# Saccharomyces cerevisiae HDA3 (HDA1 complex subunit 3) [Q06623]

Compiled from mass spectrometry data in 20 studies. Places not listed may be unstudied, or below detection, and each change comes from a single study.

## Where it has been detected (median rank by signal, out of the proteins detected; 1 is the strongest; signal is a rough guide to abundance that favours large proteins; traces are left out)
cultured cells | no. 2300 of 4000 (16 studies, middle half 2100 to 2500)

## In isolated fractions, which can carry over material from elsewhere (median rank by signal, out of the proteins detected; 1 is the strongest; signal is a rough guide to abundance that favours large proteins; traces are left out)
cultured cells, nucleus | no. 730 of 3400 (1 study)
cultured cells, chromatin | no. 860 of 4600 (1 study)

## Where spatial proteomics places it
nucleus | yeast cells

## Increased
Saccharomyces cerevisiae cells grown in synthetic complete glucose medium; ups1Δ vs wild type: 1.6× (n=4)
Saccharomyces cerevisiae cells; 37 °C for 60 min vs 25 °C, Hsf1-depleted Msn2/4-deleted cells: 2.5× (n=3)
Saccharomyces cerevisiae cells; Hsf1 depletion with Msn2/Msn4 deletion vs wild type, at 37 °C for 60 min: 4.5× (n=3)